# LINE-1 ORF1p immunoprecipitation from human colon adenocarcinoma versus matched normal colon tissue

LINE-1 ORF1p is an RNA-binding protein made by the L1 retrotransposon. It is often switched on in carcinomas but is usually low in normal epithelium. The same anti-ORF1p antibody was used to capture ORF1p from a primary colon adenocarcinoma and from matched normal tissue removed at the same surgery. The normal-tissue capture acts as a control for proteins that bind the antibody regardless of ORF1p level.

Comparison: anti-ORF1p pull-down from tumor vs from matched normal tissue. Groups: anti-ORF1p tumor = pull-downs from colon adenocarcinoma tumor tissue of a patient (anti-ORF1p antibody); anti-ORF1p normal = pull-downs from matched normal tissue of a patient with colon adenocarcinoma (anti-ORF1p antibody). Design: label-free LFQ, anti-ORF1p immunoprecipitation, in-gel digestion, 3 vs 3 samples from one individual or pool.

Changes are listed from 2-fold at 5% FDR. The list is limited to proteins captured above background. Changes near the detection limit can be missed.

Of 218 proteins tested, 4 were higher and 2 lower in “anti-ORF1p tumor” than in “anti-ORF1p normal”.

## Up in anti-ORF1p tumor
Gene name	Name	Fold change	Replicates agreeing
PABPC1/PABPC3	Polyadenylate-binding protein 1	57x	3/3
L1RE1	LINE-1 retrotransposable element ORF1 protein	10x	3/3

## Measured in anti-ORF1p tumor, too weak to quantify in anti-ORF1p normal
Gene name	Description	Replicates detected
PABPC4	Polyadenylate-binding protein 4	3/3
LUC7L2/FMC1	Putative RNA-binding protein Luc7-like 2	3/3

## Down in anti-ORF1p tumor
Gene	Description	Fold change	Replicates agreeing
SMARCAL1	SWI/SNF-related matrix-associated actin-dependent regulator of chromatin subfamily A-like protein 1	2.1x	3/3
RPL27A	Large ribosomal subunit protein uL15	2.1x	3/3

ORF1p and its poly(A)-binding partners PABPC1 and PABPC4 are higher in the tumor capture, in keeping with greater ORF1p expression in cancer. The normal-tissue capture still contains some ORF1p. Tumor and normal extracts also differ in their general background binding, so small differences in other proteins may reflect the tissues rather than the L1 particle. The three replicates in each group are repeat captures from one patient, not separate individuals.